Title: THBS2 (Thrombospondin-2), Homo sapiens [P35442]

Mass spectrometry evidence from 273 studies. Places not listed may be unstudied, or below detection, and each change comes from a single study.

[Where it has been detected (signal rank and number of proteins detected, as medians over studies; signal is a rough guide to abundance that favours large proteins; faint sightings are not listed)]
- pancreatic tumor stroma: #52 of 1900 (1 study)
- outer annulus fibrosus: #76 of 1500 (1 study)
- pancreatic tumor: #150 of 5100 (4 studies, 120 to 160)
- arterial media: #86 of 670 (1 study)
- annulus fibrosus: #34 of 100 (1 study)
- carotid atherosclerotic plaque: #200 of 3000 (2 studies, 180 to 210)
- liver metastasis: #350 of 7000 (1 study)
- inner annulus fibrosus: #160 of 970 (1 study)
- aortic valve: #330 of 3800 (1 study)
- NP/inner annulus fibrosus: #170 of 990 (1 study)
- carotid artery: #260 of 2200 (1 study)
- nucleus pulposus: #160 of 830 (1 study)
- mitral valve: #250 of 1900 (2 studies, 160 to 340)
- coronary artery: #180 of 880 (1 study)
- cortex-derived Silk-Ovarioids: #150 of 580 (1 study)
- medulla-derived Silk-Ovarioids: #160 of 580 (1 study)
- pleura: #520 of 5500 (1 study)
- metastatic pancreatic ductal adenocarcinoma tumor: #580 of 7000 (1 study)
- vestibular schwannoma: #160 of 530 (1 study)
- infrarenal aorta: #360 of 2300 (1 study)
- 3D bone model: #450 of 3300 (1 study)
- abdominal aorta: #200 of 600 (1 study)
- mural thrombus: #350 of 1700 (1 study)
- bile duct: #570 of 4600 (1 study)
- femoral artery: #570 of 3600 (1 study)
- gingival fibroblasts (Homo sapiens with Human alphaherpesvirus 1): #780 of 5200 (1 study)
- fibroblasts (Homo sapiens with Murine respirovirus): #1000 of 7300 (1 study)
- breast tumor: #660 of 3100 (6 studies, 320 to 2300)
- thoracic aorta: #1000 of 6800 (1 study)
- cardiac microtissue: #710 of 3300 (1 study)
- sonicate fluid: #660 of 2700 (1 study)
- foreskin fibroblasts: #1100 of 7200 (1 study)
- hepatic stellate cells: #1100 of 6400 (1 study)
- N/TERT-1 keratinocytes: #1200 of 6900 (1 study)
- bone marrow mesenchymal stromal cells: #970 of 4800 (2 studies, 780 to 1200)
- surgical drain fluid: #580 of 1700 (1 study)
- osteoblasts: #1300 of 7100 (1 study)
- pancreatic neuroendocrine neoplasm: #1300 of 7000 (1 study)
- cerebrospinal fluid: #470 of 920 (15 studies, middle half 400 to 600)
- pancreatic tumor epithelium: #880 of 3200 (1 study)
- follicular fluid: #520 of 980 (1 study)
- ovarian carcinoma: #1100 of 4400 (1 study)
- breast: #1100 of 4200 (4 studies, 700 to 3200)
- MD55A3 cells: #1500 of 7700 (1 study)
- synovial fibroblasts: #1400 of 6000 (1 study)
- HBLAK cells: #880 of 2400 (1 study)
- semen: #480 of 720 (1 study)
- mesenchymal stem cells: #1400 of 6300 (3 studies, 1400 to 1600)
- oral squamous cell carcinoma: #1200 of 4600 (1 study)
- wound fluid: #510 of 750 (1 study)
- Tig120 fibroblasts: #1100 of 3500 (1 study)
- ovarian tumor: #1600 of 7300 (3 studies, 600 to 4100)
- amniotic fluid: #800 of 1700 (2 studies, 720 to 880)
- muscle-tendon tissue: #1100 of 3000 (1 study)
- epidermis of skin equivalent: #1200 of 3700 (1 study)
- lung: #1600 of 6700 (4 studies, 1100 to 2700)
- mesangial cells: #1700 of 6800 (1 study)
- iPSC-derived skeletal muscle cells: #710 of 1200 (1 study)
- KM12 cells: #1600 of 5500 (2 studies, 1500 to 1600)
- olfactory neuroepithelial cells: #1100 of 2900 (1 study)
- pancreatic stroma: #970 of 2000 (1 study)
- KM12SM cells: #1800 of 6700 (1 study)
- KM12L4a cells: #1700 of 5600 (1 study)
- exocrine pancreas parenchyma: #1700 of 5900 (1 study)
- lung tumor: #1500 of 4700 (5 studies, 430 to 2200)
- fibroblastic foci: #1200 of 2700 (1 study)
- Merkel cell carcinoma xenograft tumor (Homo sapiens with Mus musculus): #2300 of 11000 (1 study)
- SCC13 cells: #1500 of 4400 (1 study)
- lymph node perfusate: #890 of 1500 (1 study)
- HFFF-TERT fibroblasts (Homo sapiens with Human betaherpesvirus 5): #1800 of 6200 (1 study)
- intervertebral disc: #880 of 1400 (1 study)
- drain fluid: #800 of 1100 (1 study)
- fibroblasts: #2000 of 7000 (2 studies, 1100 to 3000)
- myoblasts: #1400 of 3400 (1 study)
- coronary artery smooth muscle cells: #1500 of 3600 (2 studies, 1100 to 1800)
- thyroid gland: #1600 of 4100 (2 studies, 1500 to 1600)
- dermal fibroblasts: #1900 of 5800 (6 studies, 690 to 2500)
- urinary bladder: #980 of 1600 (1 study)
- skin fibroblasts: #1600 of 4100 (5 studies, 800 to 3600)
- craniopharyngioma: #1900 of 5300 (1 study)
- skin: #1700 of 4200 (6 studies, 1300 to 2100)
- midbrain organoids: #2100 of 6300 (1 study)
- thyroid: #1200 of 1900 (1 study)
- myoblasts (Homo sapiens with Zika virus): #1600 of 3300 (1 study)
- valve interstitial cells: #2500 of 7600 (1 study)
- tumor interstitial fluid: #1400 of 2200 (1 study)
- KM12C cells: #2400 of 6800 (1 study)
- cardiac fibroblasts: #1700 of 3200 (2 studies, 1400 to 2000)
- cholangiocytes: #2600 of 7500 (1 study)
- aortic smooth muscle cells: #2300 of 5300 (1 study)
- colorectal tumor: #2100 of 4000 (5 studies, 1700 to 3700)
- liver spheroids: #2500 of 5900 (1 study)
- HFF-1 cells (Homo sapiens with Monkeypox virus): #1800 of 3000 (1 study)
- anus: #1700 of 2600 (1 study)
- meninges: #1900 of 3100 (1 study)
- LN-229 cells: #1900 of 2900 (1 study)
- HFFF2 cells: #2800 of 6700 (1 study)
- bone marrow mesenchymal stem cells: #2600 of 5500 (2 studies, 1600 to 3600)
- synovial membrane: #2900 of 7000 (1 study)
- DKFZ-BT66 cells: #2800 of 5700 (1 study)
- bone marrow mesenchymal progenitor cells: #2200 of 3500 (1 study)
- urothelial cells (Homo sapiens with BK polyomavirus): #3300 of 7500 (1 study)
- urothelial cells: #3300 of 7500 (1 study)
- pancreas: #3000 of 6400 (2 studies, 2200 to 3800)
- melanoma: #3000 of 6100 (2 studies, 3000 to 3100)
- HFFF-TERT fibroblasts (Homo sapiens with human cytomegalovirus): #3000 of 5800 (1 study)
- colon organoids: #3500 of 7500 (1 study)
- LX-2 cells: #3500 of 7300 (2 studies, 3300 to 3600)
- cortical organoids: #2800 of 4900 (1 study)
- liver endothelial cells: #3800 of 8400 (1 study)
- organotypic epidermis: #3400 of 6700 (1 study)
- head and neck squamous cell carcinoma tumor: #4200 of 9200 (1 study)
- lentoid bodies: #4200 of 8700 (1 study)
- DKFZ-BT40 cells: #3400 of 5600 (1 study)
- HMC3 cells: #4100 of 8100 (2 studies, 3200 to 5000)
- U251 cells: #3300 of 5200 (1 study)
- iPSC-derived cardiomyocytes: #4400 of 8800 (2 studies, 1700 to 7200)
- osteosarcoma cells: #4200 of 7100 (1 study)
- kidney tubular epithelial cells: #4800 of 9200 (1 study)
- embryoid bodies: #4300 of 7200 (1 study)
- induced pluripotent stem cells: #4300 of 7200 (1 study)
- HT-1080 cells: #4700 of 8500 (2 studies, 3500 to 5900)
- fibroblasts (Homo sapiens with Human betaherpesvirus 5): #4200 of 6900 (1 study)
- renal proximal tubular epithelial cells (Homo sapiens with BK polyomavirus): #4500 of 7500 (1 study)
- renal proximal tubular epithelial cells: #4500 of 7500 (1 study)
- cerebral organoids: #4600 of 7700 (2 studies, 4100 to 5000)
- placenta barrier model: #4400 of 7000 (1 study)
- 1BR3-hTERT cells: #4600 of 7400 (1 study)
- glioblastoma cells: #4300 of 6400 (3 studies, 2000 to 6900)
- liver sinusoidal endothelial cells: #4600 of 6800 (1 study)
- fibroblasts (Homo sapiens with human cytomegalovirus): #4600 of 6600 (1 study)
- SW480 cells: #4800 of 6900 (1 study)
- cardiac endothelial cells: #5600 of 8400 (1 study)
- endothelial colony forming cells: #5700 of 8300 (1 study)

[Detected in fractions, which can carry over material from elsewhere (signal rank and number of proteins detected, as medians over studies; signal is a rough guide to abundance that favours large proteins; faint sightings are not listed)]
- AsPC-1 cells, culture medium: #15 of 1300 (1 study)
- KM12L4a cells, culture medium: #30 of 2700 (1 study)
- keratinocytes, culture medium: #41 of 1600 (1 study)
- HPDE cells, culture medium: #50 of 2000 (1 study)
- adipose-derived stem cells, culture medium: #32 of 700 (1 study)
- myotubes, culture medium: #62 of 2500 (1 study)
- stem cells from human exfoliated deciduous teeth, culture medium: #61 of 2100 (1 study)
- mesenchymal stromal cells, extracellular vesicles: #65 of 2200 (1 study)
- fibroblasts, culture medium: #58 of 1300 (1 study)
- bone marrow mesenchymal stem cells, culture medium: #48 of 870 (1 study)
- AC16 cells, extracellular vesicles: #75 of 2000 (1 study)
- pancreatic stellate cells, culture medium: #81 of 2100 (1 study)
- mesenchymal stromal cells, culture medium: #22 of 150 (1 study)
- LN-229 cells, culture medium: #26 of 200 (1 study)
- cardiac progenitor cells, extracellular vesicles: #62 of 1100 (1 study)
- endometrial stromal cells, culture medium: #48 of 620 (1 study)
- bone marrow mesenchymal stromal cells, culture medium: #66 of 1100 (2 studies, 62 to 69)
- adipose-derived mesenchymal stromal cells, culture medium: #59 of 870 (4 studies, 31 to 98)
- cancer-associated fibroblasts, culture medium: #98 of 2300 (2 studies, 74 to 120)
- mesenchymal stem cells, culture medium: #77 of 950 (1 study)
- dermal fibroblasts, culture medium: #100 of 1500 (2 studies, 72 to 130)
- HPDE H6c7 cells, culture medium: #60 of 510 (1 study)
- dental pulp stem cells, culture medium: #130 of 2300 (1 study)
- cerebral organoids, extracellular vesicles: #100 of 1300 (1 study)
- HS-5 cells, culture medium: #130 of 1900 (1 study)
- 3D bone model, culture medium: #140 of 2300 (1 study)
- medulloblastoma cell lines, extracellular vesicles: #42 of 180 (1 study)
- osteochondral explant culture medium, culture medium: #70 of 450 (1 study)
- ASC52telo cells, extracellular vesicles: #210 of 3700 (1 study)
- SUIT-2 cells, culture medium: #150 of 1900 (1 study)
- breast fibroblasts, extracellular vesicles: #120 of 1100 (1 study)
- atherosclerotic plaque, culture medium: #79 of 470 (1 study)
- iPSC-derived astrocytes, culture medium: #210 of 3100 (1 study)
- adipocytes, culture medium: #190 of 1600 (1 study)
- aorta, heparin cation exchange peak: #240 of 1900 (1 study)
- aorta, whole extract: #280 of 2000 (1 study)
- aorta, anion exchange late peak: #260 of 1700 (1 study)
- cancer-associated myofibroblasts, culture medium: #210 of 1000 (1 study)
- engineered vascular tissue, ECM-enriched extract (guanidine): #570 of 7800 (1 study)
- amniotic mesenchymal stem cells, culture medium: #210 of 970 (1 study)
- HPDE6-C7 cells, cell-derived extracellular matrix: #160 of 570 (1 study)
- N/TERT keratinocytes, cell surface: #380 of 2800 (1 study)
- cerebrospinal fluid, bead-enriched fraction: #220 of 880 (1 study)
- MDA-MB-231 cells, extracellular vesicles: #290 of 1400 (2 studies, 93 to 490)
- induced pluripotent stem cells, culture medium: #330 of 1600 (1 study)
- MCF-12F cells, mitochondria: #410 of 2100 (1 study)
- cerebrospinal fluid, extracellular vesicles: #330 of 1300 (1 study)
- aorta, anion exchange early peak: #320 of 1200 (1 study)
- vascular smooth muscle cells, extracellular vesicles: #460 of 2300 (2 studies, 42 to 880)
- HEK293 cells, culture medium: #500 of 2500 (1 study)
- engineered vascular tissue, soluble extract: #940 of 8100 (1 study)
- HBEC34-KT cells, culture medium: #770 of 5000 (1 study)
- Man-13 embryonic stem cells, culture medium: #540 of 2300 (1 study)
- Expi293F cells, extracellular vesicles: #620 of 2900 (1 study)
- fibroblasts, organelles: #1000 of 6700 (1 study)
- MDA-MB-231 cells, mitochondria: #580 of 2100 (1 study)
- MDA-MB-231 cells, culture medium: #760 of 2700 (1 study)
- fibroblasts, organelles (Homo sapiens with Murine respirovirus): #1200 of 6700 (1 study)
- iPSC-derived cardiac fibroblast matrix, decellularized extracellular matrix: #1200 of 5700 (1 study)
- lung cancer cell lines, culture medium: #1100 of 4100 (1 study)
- pancreatic cancer cell lines, culture medium: #1200 of 4100 (1 study)
- fibroblasts, nucleus: #1800 of 6600 (1 study)

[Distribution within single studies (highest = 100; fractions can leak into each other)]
- pleura cancer cell lines 100, central nervous system cancer cell lines 27, thyroid cancer cells 15, upper aerodigestive tract cancer cell lines 14, down to haematopoietic and lymphoid cancer cell lines 3
- HCC2157 cells 100, BT-549 cells 59, HCC1599 cells 37, HCC1937 cells 30, down to SUM185PE cells 25
- hepatic stellate cells 100, liver sinusoidal endothelial cells 4
- foreskin fibroblasts 100, embryoid bodies 17, induced pluripotent stem cells 17
- foreskin fibroblasts 100, embryonic stem cells 29, embryoid bodies 26
- foreskin fibroblasts 100, embryonic stem cells 39, embryoid bodies 38
- cancer-associated fibroblasts culture medium 100, colorectal cancer cell lines culture medium 10, lung cancer cell lines culture medium 10, pancreatic cancer cell lines culture medium 9

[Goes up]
- 6 Gy irradiation (48 h) vs untreated, in PBRM1 knockout cells, in human 1BR3-hTERT immortalized fibroblasts: 3.8x (n=2)
- severe calcific aortic stenosis vs non-stenotic controls, in aortic valve tissue from human patients: 3.7x (n=9)
- osteogenic induction for 14 days vs growth medium (day 0), mock control cells, in human ASC/TERT1 adipose-derived mesenchymal stem cells carrying an empty vector: 13x (n=3)
- osteogenic induction for 14 days vs growth medium (day 0), control shRNA cells, in human ASC/TERT1 adipose-derived mesenchymal stem cells carrying a control shRNA vector: 4.1x (n=3)
- active MSC-EV preparations vs platelet lysate EV control, in extracellular vesicles from conditioned medium of human bone marrow mesenchymal stromal cells vs extracellular vesicles prepared from unconditioned platelet lysate-supplemented culture medium: 20x (n=3)
- triple-negative breast tumor vs matched adjacent non-tumor tissue, in surgically resected breast tissue from patients with triple-negative breast cancer: 10x (n=9)
- colon tumour vs non-tumour mucosa, in extracellular vesicles isolated from the interstitium of human colon tissue: 14x (n=10)
- primary colorectal cancer tumour vs normal colon tissue, in formalin-fixed paraffin-embedded tissue from colorectal cancer patients: quantified only in primary tumour (n=16)
- L37AY40A mutant anastellin (30 µM, 24 h) vs untreated, in conditioned basal media from primary human coronary artery smooth muscle cells: 7.5x (n=3)
- YRDC knockdown vs control knockdown, both in high threonine medium, in human GSC456 glioblastoma stem cells: 1.8x (n=4)
- chloroquine vs untreated, in human Hap1 cells: 4.1x (n=2)
- MG132 (from 2 h after infection) vs no MG132, in vaccinia virus infection at 12 h, in human HFFF-TERT fibroblasts: 1.8x (n=3)
- elesclomol with CuCl2 vs vehicle (DMSO), in human HT-1080 fibrosarcoma cells: 1.6x (n=3)
- RSL3 vs vehicle (DMSO), in human HT-1080 fibrosarcoma cells: 1.3x (n=3)
- day 14 of neuronal induction vs undifferentiated iPSCs, in human iPSC-derived cells carrying doxycycline-inducible NGN2, cultured feeder-free: 1.9x (n=3)
- aneurysm tissue without thrombus vs control aorta, in infrarenal abdominal aorta tissue from human adults: 3.2x (n=5)
- pro-fibrotic conditions (no bFGF, higher seeding density) vs control (bFGF), in decellularized extracellular matrix deposited by iPSC-derived cardiac fibroblasts: 6.3x (n=3)
- TGF-β1 (72 h) vs untreated, in culture medium of human kidney PDGFRβ+ mesenchymal cells: 1.4x (n=3)
- hepatocellular carcinoma tumor vs adjacent non-tumor tissue, in liver tissue from patients with hepatocellular carcinoma: 6.9x (n=124)
- hepatocellular carcinoma tumor vs matched adjacent non-tumor tissue, in liver tissue of hepatocellular carcinoma patients: 11x (n=8)
- lymphocyte-rich hepatocellular carcinoma vs adjacent normal tissue, in formalin-fixed paraffin-embedded liver tissue from patients with hepatocellular carcinoma: 2x (n=13)
- severe alcohol-related hepatitis vs healthy liver, in RIPA-soluble protein fraction of human liver tissue: 5.3x (n=11)
- severe alcohol-related hepatitis vs alcohol-related cirrhosis, in RIPA-soluble protein fraction of human liver tissue: 6x (n=12)
- severe alcohol-related hepatitis vs healthy liver, in RIPA-insoluble protein fraction of human liver tissue: quantified only in Alcoholic hepatitis (n=11)
- lung tumor vs normal tumor-adjacent tissue, in lung tissue of non-small cell lung cancer patients: 9.6x (n=25)
- TGF-β1 vs untreated, in human LX-2 hepatic stellate cell line lysates: 1.9x (n=6)
- TGF-β1 vs untreated, in conditioned medium of human LX-2 hepatic stellate cell line: 1.6x (n=4)
- TGFb1 (20 ng/ml, 5 h) vs untreated, both with SETDB1 knockdown, in conditioned medium of immortalized Duchenne muscular dystrophy human myotubes: 1.7x (n=3)
- HPV8 E7 expression vs empty vector, in human N/TERT keratinocytes grown on fibronectin-coated dishes for 96 h: 1.8x (n=6)
- signet ring carcinoma cells vs non-cancerous epithelial cells, in laser-microdissected cells from formalin-fixed prostate tissue of a patient with signet ring cell carcinoma: quantified only in signet ring cells (n=3)
- day 8 vs day 0 of neuronal induction, 2D culture, in human ReNcell neural stem cells differentiated into neurons: 2.2x (n=2)
- day 18 vs day 0 of neuronal induction, 2D culture, in human ReNcell neural stem cells differentiated into neurons: 2.1x (n=2)
- day 8 vs day 0 of neuronal induction, 3D culture, in human ReNcell neural stem cells differentiated into neurons: 1.7x (n=2)
- day 18 vs day 0 of neuronal induction, 3D culture, in human ReNcell neural stem cells differentiated into neurons: 2.6x (n=2)
- 10 µM TBBPA vs DMSO (8 days), in in vitro differentiated human SGBS adipocytes: 2.4x (n=4)
- 10 µM TCBPA vs DMSO (8 days), in in vitro differentiated human SGBS adipocytes: 1.9x (n=4)
- differentiated vs undifferentiated, wild type, in human SH-SY5Y neuroblastoma cells: quantified only in Diff WT (n=3)
- 7 days after wounding vs 1 day after wounding, in full-thickness skin biopsies from leg wounds of healthy older adults: 1.4x (n=14)
- day 90 vs day 60, in intact dorsal forebrain-enriched telencephalic organoids grown from human H9 embryonic stem cells: 1.9x (n=3)

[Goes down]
- HSL siRNA knockdown vs control GFP siRNA, in conditioned medium of human adipocytes differentiated in culture from adipose-derived stem cells: 1.8x (n=8)
- SARS-CoV-2 infection vs mock, in primary human brain astrocytes cultured from healthy cortical tissue: 1.5x (n=3)
- CHIR99021 plus IFN-gamma vs untreated, in concentrated conditioned medium of human bone marrow-derived multipotent stromal cells cultured in serum-free medium: 1.9x (n=4)
- adipogenic differentiation (14 days) vs undifferentiated, in human bone marrow-derived mesenchymal stromal cells expanded in culture: 3.4x (n=5)
- STM METTL3 inhibitor vs DMSO, in secreted proteins in conditioned medium of cultured human cells: 3.3x (n=4)
- P2 + P5 peptides vs untreated, in secreted proteins in serum-free culture supernatant of primary human dermal fibroblasts: 2.4x (n=3)
- rosiglitazone vs solvent control, in adipocytes differentiated in culture from stromal vascular fraction cells of human subcutaneous adipose tissue: 5.2x (n=7)
- HSV-1 RF (3 h) vs mock, in cytoplasmic fraction of primary human foreskin fibroblasts: 4.5x (n=3)
- HCMV infection (72 h) vs mock, in wild-type cells, in human HFF-1 foreskin fibroblasts: 2.2x (n=4)
- monkeypox virus infection (24 h) vs mock infection (24 h), in human HFF-1 foreskin fibroblast cells: quantified only in mock 24 h (n=5)
- vaccinia virus 8 h vs 18 h mock, in human HFFF-TERT fibroblasts: 1.6x (n=3)
- vaccinia virus 12 h vs 18 h mock, in human HFFF-TERT fibroblasts: 1.8x (n=3)
- vaccinia virus 18 h vs 18 h mock, in human HFFF-TERT fibroblasts: 2x (n=3)
- vaccinia virus infection (18 h) vs mock, in human HFFF-TERT fibroblasts, cell-surface glycoprotein enrichment: 2.5x (n=2)
- MVA infection (8 h) vs mock-infected, in human HFFF-TERT telomerase-immortalised foreskin fibroblasts: 2.9x (n=2)
- MVA infection (12 h) vs mock-infected, in human HFFF-TERT telomerase-immortalised foreskin fibroblasts: 2.8x (n=2)
- MVA infection (18 h) vs mock-infected, in human HFFF-TERT telomerase-immortalised foreskin fibroblasts: 2.4x (n=2)
- MVA infection with cytosine arabinoside (18 h) vs mock-infected, in human HFFF-TERT telomerase-immortalised foreskin fibroblasts: 2.5x (n=2)
- narciclasine (24 h) vs DMSO, in human HMC3 microglial cells: 2.2x (n=3)
- NCGC-6782 (1 µM, 24 h) vs DMSO, in human HT-1080 cells: 3.9x (n=4)
- replicative senescent vs proliferative, in NP-40-insoluble fraction of human IMR90 lung fibroblasts: 2.5x (n=4)
- replicative senescent vs proliferative, both ATP-supplemented, in NP-40-insoluble fraction of human IMR90 lung fibroblasts: 3.1x (n=4)
- replicative senescent vs proliferative, in NP-40-soluble fraction of human IMR90 lung fibroblasts: 5.1x (n=4)
- replicative senescent vs proliferative, both ATP-supplemented, in NP-40-soluble fraction of human IMR90 lung fibroblasts: 3.3x (n=4)
- replicative senescent vs proliferative, in total lysate of human IMR90 lung fibroblasts: 2.7x (n=4)
- replicative senescent vs proliferative cells, in human IMR90 lung fibroblasts: 2.2x (n=4)
- replicative senescence vs proliferative cells, in human IMR90 lung fibroblasts: 2.6x (n=4)
- induced hepatocytes vs iPSCs, both control, in induced hepatocytes differentiated from human iPSCs in culture vs human induced pluripotent stem cells: quantified only in iPSC control (n=5)
- iPSC 201B7 vs parental dermal fibroblasts, in human induced pluripotent stem cells 201B7 vs human dermal fibroblasts HDF1388 in culture: 17x (n=3)
- apical-out suspension culture vs Matrigel culture, both in differentiation medium for 6 days, in human jejunal enteroids derived from adult stem cells: 17x (n=4)
- erdafitinib-resistant vs parental, in human JMSU1 bladder cancer cells: 3.1x (n=3)
- hepatocellular carcinoma vs intrahepatic cholangiocarcinoma on normal liver, in fresh-frozen tumour tissue from patients with liver or bile duct cancers: 3.1x (n=6)
- IFNγ (250 U/ml, 48 h) vs untreated, in human MD55A3 melanoma cells: 4.7x (n=2)
- MDA-MB-231 triple-negative breast cancer cells vs non-tumorigenic MCF-10A cells, in human MDA-MB-231 breast cancer cells vs human MCF-10A breast epithelial cells: 1.7x (n=9)
- SETDB1 knockdown vs control siRNA, both with TGFb1, in conditioned medium of immortalized Duchenne muscular dystrophy human myotubes: 2.5x (n=3)
- SHP099 vs DMSO, in conditioned medium of human pancreatic stellate cells: 1.9x (n=3)
- crenolanib vs PDGFB, in conditioned medium of human pancreatic stellate cells: 2.2x (n=3)
- 10 µM TBBPS vs DMSO (8 days), in in vitro differentiated human SGBS adipocytes: 1.5x (n=4)
- reconditioning with whole blood vs decellularized, in tissue-engineered human veins: 1.4x (n=15)
- GRASP55 knockout vs wild type, in secreted proteins in culture medium of human WI-26 fibroblasts: 3.1x (n=4)

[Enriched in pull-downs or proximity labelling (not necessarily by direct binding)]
- nanoparticle set A enrichment vs no nanoparticles, in human cerebrospinal fluid peptides in the flow-through of mixed-mode anion exchange glycopeptide enrichment: 7.1x (n=2)
- nanoparticle set B enrichment vs no nanoparticles, in human cerebrospinal fluid peptides in the flow-through of mixed-mode anion exchange glycopeptide enrichment: 4x (n=2)

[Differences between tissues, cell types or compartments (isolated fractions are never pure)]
- CAF secretome vs colorectal cancer cell secretome, in Homo sapiens culture medium: 8.1x higher (n=9)
- P1 subpopulation vs unfractionated bulk sEVs, in Homo sapiens cardiac progenitor cells extracellular vesicles: 5x lower (n=4)
- P2 subpopulation vs unfractionated bulk sEVs, in Homo sapiens cardiac progenitor cells extracellular vesicles: 1.9x lower (n=4)
- P1 vs P2 subpopulation, in small extracellular vesicles from human cardiac progenitor cell cultures, SEC-separated: 2.4x lower (n=4)
- P3 vs P2 subpopulation, in small extracellular vesicles from human cardiac progenitor cell cultures, SEC-separated: 2x higher (n=4)
- extracellular vesicles vs input CSF, in Homo sapiens cerebrospinal fluid: 2.1x higher (n=2, technical repeats)
- cerebrospinal fluid vs blood plasma, medulloblastoma patients, in Homo sapiens extracellular vesicles: 1.9x higher (n=3)
- fibroblasts vs iPSCs, in Homo sapiens: 6x higher (n=3)
- foreskin fibroblasts vs H9 embryonic stem cells, in Homo sapiens: 3.4x higher (n=3)
- foreskin fibroblasts vs HS980 embryonic stem cells, in Homo sapiens: 2.5x higher (n=3)
- hepatic stellate cells vs hepatocytes, in Homo sapiens: quantified only in Stellate cells (n=3)
- blood vessels vs alveoli, in laser-microdissected formalin-fixed paraffin-embedded lung sections from people with idiopathic pulmonary fibrosis: 1.9x lower (n=3)
- stroma vs tumor epithelium, in Homo sapiens: 32x higher (n=15)
- subacromial bursa vs supraspinatus tendon, in Homo sapiens: 3x lower (n=7)
- fibroblast-like synoviocytes vs mesenchymal stromal cells, in Homo sapiens: 2.2x lower (n=5)
- extracellular vesicles vs whole cell lysate, in Homo sapiens trophectoderm stem cells: quantified only in EVs (n=6)